Title: Bcl-2-like protein 1 (BCL2L1) in Gallus gallus

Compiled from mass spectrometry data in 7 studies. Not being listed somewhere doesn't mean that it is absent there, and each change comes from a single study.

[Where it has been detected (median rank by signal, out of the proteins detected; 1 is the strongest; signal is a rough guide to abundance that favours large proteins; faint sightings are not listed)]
• DF-1 cells [rank 1400 of 2800 (1 study)]
• DF-1 cells (Gallus gallus with Infectious bursal disease virus) [rank 1500 of 2900 (1 study)]
• liver [rank 2200 of 5300 (1 study)]
• brain [rank 2900 of 6300 (1 study)]
• DT40 cells [rank 3200 of 5100 (2 studies, 2400 to 3900)]

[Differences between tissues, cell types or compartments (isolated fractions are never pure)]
• Gallus gallus embryo cells | migrasomes (collagen) vs cell body | 1.4× lower (n=3)

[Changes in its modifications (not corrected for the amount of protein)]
• S70 phosphorylation (Q07816): chicken embryos (blastoderm) | cold storage at 16 °C for 1 day vs fresh | 1.3× higher (n=3)
• S70 phosphorylation (Q07816): chicken embryos (blastoderm) | diapause (cold storage at 16 °C for about a week) vs fresh | 1.7× higher (n=3)
• S70 phosphorylation (Q07816): chicken embryos (blastoderm) | 4 h incubation at 37.8 °C vs diapause | 1.8× lower (n=3)